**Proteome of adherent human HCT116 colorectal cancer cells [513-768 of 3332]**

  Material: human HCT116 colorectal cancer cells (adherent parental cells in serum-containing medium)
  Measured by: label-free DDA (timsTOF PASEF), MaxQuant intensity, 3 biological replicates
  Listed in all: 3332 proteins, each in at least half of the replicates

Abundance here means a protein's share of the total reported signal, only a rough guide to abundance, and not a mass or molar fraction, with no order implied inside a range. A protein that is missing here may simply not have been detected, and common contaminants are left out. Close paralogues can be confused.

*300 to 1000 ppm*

| gene | protein id | protein name |
| --- | --- | --- |
| ACACA | Q13085 | Acetyl-CoA carboxylase 1 |
| ACIN1 | Q9UKV3 | Apoptotic chromatin condensation inducer in the nucleus |
| ACO1 | P21399 | Cytoplasmic aconitate hydratase |
| ADSS2 | P30520 | Adenylosuccinate synthetase isozyme 2 |
| AK2 | P54819 | Adenylate kinase 2, mitochondrial |
| ANXA4 | P09525 | Annexin A4 |
| ANXA7 | P20073 | Annexin A7 |
| AP2B1 | P63010 | AP-2 complex subunit beta |
| APEH | P13798 | Acylamino-acid-releasing enzyme |
| APRT | P07741 | Adenine phosphoribosyltransferase |
| ATAD3A | Q9NVI7 | ATPase family AAA domain-containing protein 3A |
| ATP5PB | P24539 | ATP synthase peripheral stalk subunit b, mitochondrial |
| BLTP3A | Q6BDS2 | Bridge-like lipid transfer protein family member 3A |
| CAPN1 | P07384 | Calpain-1 catalytic subunit |
| CAPZA2 | P47755 | F-actin-capping protein subunit alpha-2 |
| CAPZB | P47756 | F-actin-capping protein subunit beta |
| CARS1 | P49589 | Cysteine--tRNA ligase, cytoplasmic |
| CAVIN1 | Q6NZI2 | Caveolae-associated protein 1 |
| CBX1 | P83916 | Chromobox protein homolog 1 |
| CBX5 | P45973 | Chromobox protein homolog 5 |
| CCAR2 | Q8N163 | Cell cycle and apoptosis regulator protein 2 |
| CD44 | P16070 | CD44 antigen |
| CDC5L | Q99459 | Cell division cycle 5-like protein |
| CDK1 | P06493 | Cyclin-dependent kinase 1 |
| CKAP4 | Q07065 | Cytoskeleton-associated protein 4 |
| CKAP5 | Q14008 | Cytoskeleton-associated protein 5 |
| CNBP | P62633 | CCHC-type zinc finger nucleic acid binding protein |
| COPB2 | P35606 | Coatomer subunit beta' |
| CTTN | Q14247 | Src substrate cortactin |
| DCBLD2 | Q96PD2 | Discoidin, CUB and LCCL domain-containing protein 2 |
| DCTN2 | Q13561 | Dynactin subunit 2 |
| DDX17 | Q92841 | Probable ATP-dependent RNA helicase DDX17 |
| DIAPH1 | O60610 | Protein diaphanous homolog 1 |
| DLAT | P10515 | Dihydrolipoyllysine-residue acetyltransferase component of pyruvate dehydrogenase complex, mitochondrial |
| DSP | P15924 | Desmoplakin |
| EDC4 | Q6P2E9 | Enhancer of mRNA-decapping protein 4 |
| EIF3H | O15372 | Eukaryotic translation initiation factor 3 subunit H |
| EIF4H | Q15056 | Eukaryotic translation initiation factor 4H |
| EIF5B | O60841 | Eukaryotic translation initiation factor 5B |
| ELAVL1 | Q15717 | ELAV-like protein 1 |
| ESD | P10768 | S-formylglutathione hydrolase |
| FBL | P22087 | rRNA 2'-O-methyltransferase fibrillarin |
| FEN1 | P39748 | Flap endonuclease 1 |
| FH | P07954 | Fumarate hydratase, mitochondrial |
| FKBP3 | Q00688 | Peptidyl-prolyl cis-trans isomerase FKBP3 |
| GFPT1 | Q06210 | Glutamine--fructose-6-phosphate aminotransferase [isomerizing] 1 |
| GLUD1 | P00367 | Glutamate dehydrogenase 1, mitochondrial |
| GMPS | P49915 | GMP synthase [glutamine-hydrolyzing] |
| GNAI2 | P04899 | Guanine nucleotide-binding protein G(i) subunit alpha-2 |
| GRSF1 | Q12849 | G-rich sequence factor 1 |
| HADHA | P40939 | Trifunctional enzyme subunit alpha, mitochondrial |
| HSD17B4 | P51659 | Peroxisomal multifunctional enzyme type 2 |
| IGF2BP3 | O00425 | Insulin-like growth factor 2 mRNA-binding protein 3 |
| JPT1 | Q9UK76 | Jupiter microtubule associated homolog 1 |
| JUP | P14923 | Junction plakoglobin |
| KPNA2 | P52292 | Importin subunit alpha-1 |
| LETM1 | O95202 | Mitochondrial proton/calcium exchanger protein |
| METAP2 | P50579 | Methionine aminopeptidase 2 |
| MIF | P14174 | Macrophage migration inhibitory factor |
| MT2A/MT1X/MT1G | P02795 | Metallothionein-2 |
| MTHFD1L | Q6UB35 | Monofunctional C1-tetrahydrofolate synthase, mitochondrial |
| MTREX | P42285 | Exosome RNA helicase MTR4 |
| NME1 | P15531 | Nucleoside diphosphate kinase A |
| NUP210 | Q8TEM1 | Nuclear pore membrane glycoprotein 210 |
| PCBP2 | Q15366 | Poly(rC)-binding protein 2 |
| PCK2 | Q16822 | Phosphoenolpyruvate carboxykinase [GTP], mitochondrial |
| PDHB | P11177 | Pyruvate dehydrogenase E1 component subunit beta, mitochondrial |
| PDP1 | Q9P0J1 | [Pyruvate dehydrogenase [acetyl-transferring]]-phosphatase 1, mitochondrial |
| PDS5A | Q29RF7 | Sister chromatid cohesion protein PDS5 homolog A |
| PSMB1 | P20618 | Proteasome subunit beta type-1 |
| PSMC1 | P62191 | 26S proteasome regulatory subunit 4 |
| PSMD13 | Q9UNM6 | 26S proteasome non-ATPase regulatory subunit 13 |
| PSMD3 | O43242 | 26S proteasome non-ATPase regulatory subunit 3 |
| PSMD4 | P55036 | 26S proteasome non-ATPase regulatory subunit 4 |
| PSMD6 | Q15008 | 26S proteasome non-ATPase regulatory subunit 6 |
| PSME3 | P61289 | Proteasome activator complex subunit 3 |
| PTRH2 | Q9Y3E5 | Peptidyl-tRNA hydrolase 2, mitochondrial |
| QARS1 | P47897 | Glutamine--tRNA ligase |
| RANBP1 | P43487 | Ran-specific GTPase-activating protein |
| RBMX/RBMXL1 | P38159 | RNA-binding motif protein, X chromosome |
| RCN1 | Q15293 | Reticulocalbin-1 |
| RPL13 | P26373 | Large ribosomal subunit protein eL13 |
| RPL19 | P84098 | Large ribosomal subunit protein eL19 |
| RPL22L1 | Q6P5R6 | Ribosomal protein eL22-like |
| RPS10 | P46783 | Small ribosomal subunit protein eS10 |
| RRM1 | P23921 | Ribonucleoside-diphosphate reductase large subunit |
| RRS1 | Q15050 | Ribosome biogenesis regulatory protein homolog |
| S100A4 | P26447 | Protein S100-A4 |
| SAFB | Q15424 | Scaffold attachment factor B1 |
| SEPTIN7 | Q16181 | Septin-7 |
| SERPINB5 | P36952 | Serpin B5 |
| SF1 | Q15637 | Splicing factor 1 |
| SF3B2 | Q13435 | Splicing factor 3B subunit 2 |
| SLC25A3 | Q00325 | Solute carrier family 25 member 3 |
| SLC25A5 | P05141 | ADP/ATP translocase 2 |
| SMARCC1 | Q92922 | SWI/SNF complex subunit SMARCC1 |
| SNRNP70 | P08621 | U1 small nuclear ribonucleoprotein 70 kDa |
| SOD1 | P00441 | Superoxide dismutase [Cu-Zn] |
| SSB | P05455 | Lupus La protein |
| SUPT16H | Q9Y5B9 | FACT complex subunit SPT16 |
| SUPT5H | O00267 | Transcription elongation factor SPT5 |
| TBCA | O75347 | Tubulin-specific chaperone A |
| TBL1XR1 | Q9BZK7 | F-box-like/WD repeat-containing protein TBL1XR1 |
| TIMM44 | O43615 | Mitochondrial import inner membrane translocase subunit TIM44 |
| TKFC | Q3LXA3 | Triokinase/FMN cyclase |
| TMED7 | Q9Y3B3 | Transmembrane emp24 domain-containing protein 7 |
| TOMM34 | Q15785 | Mitochondrial import receptor subunit TOM34 |
| TRA2B | P62995 | Transformer-2 protein homolog beta |
| TRIM72 | Q6ZMU5 | Tripartite motif-containing protein 72 |
| TWF1 | Q12792 | Twinfilin-1 |
| UBAP2L | Q14157 | Ubiquitin-associated protein 2-like |
| UBE2V1 | Q13404 | Ubiquitin-conjugating enzyme E2 variant 1 |
| UNC45A | Q9H3U1 | Protein unc-45 homolog A |
| USO1 | O60763 | General vesicular transport factor p115 |
| USP10 | Q14694 | Ubiquitin carboxyl-terminal hydrolase 10 |
| USP5 | P45974 | Ubiquitin carboxyl-terminal hydrolase 5 |
| VAPA | Q9P0L0 | Vesicle-associated membrane protein-associated protein A |
| VAT1 | Q99536 | Synaptic vesicle membrane protein VAT-1 homolog |
| VPS35 | Q96QK1 | Vacuolar protein sorting-associated protein 35 |
| WDR36 | Q8NI36 | WD repeat-containing protein 36 |
| XPO5 | Q9HAV4 | Exportin-5 |

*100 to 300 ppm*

| symbol | accession | description |
| --- | --- | --- |
| ACTR1A | P61163 | Alpha-centractin |
| AGPS | O00116 | Alkyldihydroxyacetonephosphate synthase, peroxisomal |
| AIMP1 | Q12904 | Aminoacyl tRNA synthase complex-interacting multifunctional protein 1 |
| AIMP2 | Q13155 | Aminoacyl tRNA synthase complex-interacting multifunctional protein 2 |
| ALDH9A1 | P49189 | 4-trimethylaminobutyraldehyde dehydrogenase |
| ANP32E | Q9BTT0 | Acidic leucine-rich nuclear phosphoprotein 32 family member E |
| ANXA11 | P50995 | Annexin A11 |
| AP3D1 | O14617 | AP-3 complex subunit delta-1 |
| ARF6 | P62330 | ADP-ribosylation factor 6 |
| ARPC1B | O15143 | Actin-related protein 2/3 complex subunit 1B |
| ARPC4 | P59998 | Actin-related protein 2/3 complex subunit 4 |
| ATP1B3 | P54709 | Sodium/potassium-transporting ATPase subunit beta-3 |
| BCCIP | Q9P287 | BRCA2 and CDKN1A-interacting protein |
| BPNT1 | O95861 | 3'(2'),5'-bisphosphate nucleotidase 1 |
| BZW2 | Q9Y6E2 | eIF5-mimic protein 1 |
| CAV1 | Q03135 | Caveolin-1 |
| CBX3 | Q13185 | Chromobox protein homolog 3 |
| CDC42 | P60953 | Cell division control protein 42 homolog |
| CLIC4 | Q9Y696 | Chloride intracellular channel protein 4 |
| CRYZ | Q08257 | Quinone oxidoreductase |
| CSDE1 | O75534 | Cold shock domain-containing protein E1 |
| CSNK2A1/CSNK2A3 | P68400 | Casein kinase II subunit alpha |
| CYB5R3 | P00387 | NADH-cytochrome b5 reductase 3 |
| CYC1 | P08574 | Cytochrome c1, heme protein, mitochondrial |
| CYCS | P99999 | Cytochrome c |
| CYRIB | Q9NUQ9 | CYFIP-related Rac1 interactor B |
| DDX1 | Q92499 | ATP-dependent RNA helicase DDX1 |
| DDX19A/DDX19B | Q9NUU7 | ATP-dependent RNA helicase DDX19A |
| DDX27 | Q96GQ7 | Probable ATP-dependent RNA helicase DDX27 |
| DDX47 | Q9H0S4 | Probable ATP-dependent RNA helicase DDX47 |
| DIS3 | Q9Y2L1 | Exosome complex exonuclease RRP44 |
| DLD | P09622 | Dihydrolipoyl dehydrogenase, mitochondrial |
| DLST | P36957 | Dihydrolipoyllysine-residue succinyltransferase component of 2-oxoglutarate dehydrogenase complex, mitochondrial |
| DNAJA1 | P31689 | DnaJ homolog subfamily A member 1 |
| DNM1L | O00429 | Dynamin-1-like protein |
| DRG1 | Q9Y295 | Developmentally-regulated GTP-binding protein 1 |
| DSG2 | Q14126 | Desmoglein-2 |
| EBNA1BP2 | Q99848 | Probable rRNA-processing protein EBP2 |
| ECH1 | Q13011 | Delta(3,5)-Delta(2,4)-dienoyl-CoA isomerase, mitochondrial |
| ECHS1 | P30084 | Enoyl-CoA hydratase, mitochondrial |
| EEF1A2 | Q05639 | Elongation factor 1-alpha 2 |
| EIF4A2 | Q14240 | Eukaryotic initiation factor 4A-II |
| EIF4G2 | P78344 | Eukaryotic translation initiation factor 4 gamma 2 |
| ELOB | Q15370 | Elongin-B |
| ETFB | P38117 | Electron transfer flavoprotein subunit beta |
| FAM3C | Q92520 | Protein FAM3C |
| FTSJ3 | Q8IY81 | pre-rRNA 2'-O-ribose RNA methyltransferase FTSJ3 |
| GDI1 | P31150 | Rab GDP dissociation inhibitor alpha |
| GET3 | O43681 | ATPase GET3 |
| GLO1 | Q04760 | Lactoylglutathione lyase |
| GLS | O94925 | Glutaminase kidney isoform, mitochondrial |
| GTF2F2 | P13984 | General transcription factor IIF subunit 2 |
| GTF2H2C/GTF2H2 | Q6P1K8 | General transcription factor IIH subunit 2-like protein |
| GTF2I | P78347 | General transcription factor II-I |
| HNRNPUL1 | Q9BUJ2 | Heterogeneous nuclear ribonucleoprotein U-like protein 1 |
| HP1BP3 | Q5SSJ5 | Heterochromatin protein 1-binding protein 3 |
| HSD17B12 | Q53GQ0 | Very-long-chain 3-oxoacyl-CoA reductase |
| IDH1 | O75874 | Isocitrate dehydrogenase [NADP] cytoplasmic |
| IDI1 | Q13907 | Isopentenyl-diphosphate Delta-isomerase 1 |
| IMP4 | Q96G21 | U3 small nucleolar ribonucleoprotein protein IMP4 |
| IPO7 | O95373 | Importin-7 |
| ITGA2 | P17301 | Integrin alpha-2 |
| ITPRID2 | P28290 | Protein ITPRID2 |
| KTN1 | Q86UP2 | Kinectin |
| LGALS3 | P17931 | Galectin-3 |
| LMAN1 | P49257 | Protein ERGIC-53 |
| LSM5 | Q9Y4Y9 | U6 snRNA-associated Sm-like protein LSm5 |
| MTPN | P58546 | Myotrophin |
| MVP | Q14764 | Major vault protein |
| NACA | E9PAV3 | Nascent polypeptide-associated complex subunit alpha, muscle-specific form |
| NAXE | Q8NCW5 | NAD(P)H-hydrate epimerase |
| NDRG1 | Q92597 | Protein NDRG1 |
| NDUFS1 | P28331 | NADH-ubiquinone oxidoreductase 75 kDa subunit, mitochondrial |
| NOMO2/NOMO3 | Q5JPE7 | BOS complex subunit NOMO2 |
| NOP56 | O00567 | Nucleolar protein 56 |
| NOP58 | Q9Y2X3 | Nucleolar protein 58 |
| NSFL1C | Q9UNZ2 | NSFL1 cofactor p47 |
| NUP93 | Q8N1F7 | Nuclear pore complex protein Nup93 |
| OLA1 | Q9NTK5 | Obg-like ATPase 1 |
| PAK2 | Q13177 | Serine/threonine-protein kinase PAK 2 |
| PCMT1 | P22061 | Protein-L-isoaspartate(D-aspartate) O-methyltransferase |
| PDCD11 | Q14690 | Protein RRP5 homolog |
| PES1 | O00541 | Pescadillo homolog |
| PFKL | P17858 | ATP-dependent 6-phosphofructokinase, liver type |
| PGAM5 | Q96HS1 | Serine/threonine-protein phosphatase PGAM5, mitochondrial |
| PLOD1 | Q02809 | Procollagen-lysine,2-oxoglutarate 5-dioxygenase 1 |
| PLS3 | P13797 | Plastin-3 |
| POLR2H | P52434 | DNA-directed RNA polymerases I, II, and III subunit RPABC3 |
| POR | P16435 | NADPH--cytochrome P450 reductase |
| PPAT | Q06203 | Amidophosphoribosyltransferase |
| PPP5C | P53041 | Serine/threonine-protein phosphatase 5 |
| PRMT5 | O14744 | Protein arginine N-methyltransferase 5 |
| PSMA2 | P25787 | Proteasome subunit alpha type-2 |
| PSMC5 | P62195 | 26S proteasome regulatory subunit 8 |
| PSMD12 | O00232 | 26S proteasome non-ATPase regulatory subunit 12 |
| PXN | P49023 | Paxillin |
| RAB14 | P61106 | Ras-related protein Rab-14 |
| RAN | P62826 | GTP-binding nuclear protein Ran |
| RBM39 | Q14498 | RNA-binding protein 39 |
| RBP1 | P09455 | Retinol-binding protein 1 |
| ROCK2 | O75116 | Rho-associated protein kinase 2 |
| RPL13A | P40429 | Large ribosomal subunit protein uL13 |
| RPL15 | P61313 | Large ribosomal subunit protein eL15 |
| RPS7 | P62081 | Small ribosomal subunit protein eS7 |
| RRP12 | Q5JTH9 | RRP12-like protein |
| RTRAF | Q9Y224 | RNA transcription, translation and transport factor protein |
| SDHA | P31040 | Succinate dehydrogenase [ubiquinone] flavoprotein subunit, mitochondrial |
| SERPINB1 | P30740 | Leukocyte elastase inhibitor |
| SLIRP | Q9GZT3 | SRA stem-loop-interacting RNA-binding protein, mitochondrial |
| SMARCA4/SMARCA2 | P51532 | SWI/SNF-related matrix-associated actin-dependent regulator of chromatin subfamily A member 4 |
| SMARCA5 | O60264 | SWI/SNF-related matrix-associated actin-dependent regulator of chromatin subfamily A member 5 |
| SMC1A | Q14683 | Structural maintenance of chromosomes protein 1A |
| SMC3 | Q9UQE7 | Structural maintenance of chromosomes protein 3 |
| SNRPA | P09012 | U1 small nuclear ribonucleoprotein A |
| SNRPA1 | P09661 | U2 small nuclear ribonucleoprotein A' |
| SRRM1 | Q8IYB3 | Serine/arginine repetitive matrix protein 1 |
| SRRT | Q9BXP5 | Serrate RNA effector molecule homolog |
| SRSF1 | Q07955 | Serine/arginine-rich splicing factor 1 |
| SSRP1 | Q08945 | FACT complex subunit SSRP1 |
| SUB1 | P53999 | Activated RNA polymerase II transcriptional coactivator p15 |
| SUCLG2 | Q96I99 | Succinate--CoA ligase [GDP-forming] subunit beta, mitochondrial |
| TAGLN2 | P37802 | Transgelin-2 |
| TBL3 | Q12788 | Transducin beta-like protein 3 |
| THRAP3 | Q9Y2W1 | Thyroid hormone receptor-associated protein 3 |
| TWF2 | Q6IBS0 | Twinfilin-2 |
| TXNL1 | O43396 | Thioredoxin-like protein 1 |
| UBA2 | Q9UBT2 | SUMO-activating enzyme subunit 2 |
| UBA6 | A0AVT1 | Ubiquitin-like modifier-activating enzyme 6 |
| UBE2N | P61088 | Ubiquitin-conjugating enzyme E2 N |
| UBR4 | Q5T4S7 | E3 ubiquitin-protein ligase UBR4 |
| UGDH | O60701 | UDP-glucose 6-dehydrogenase |
| UQCRB | P14927 | Cytochrome b-c1 complex subunit 7 |
| USP14 | P54578 | Ubiquitin carboxyl-terminal hydrolase 14 |
| WDR12 | Q9GZL7 | Ribosome biogenesis protein WDR12 |
| XRN2 | Q9H0D6 | 5'-3' exoribonuclease 2 |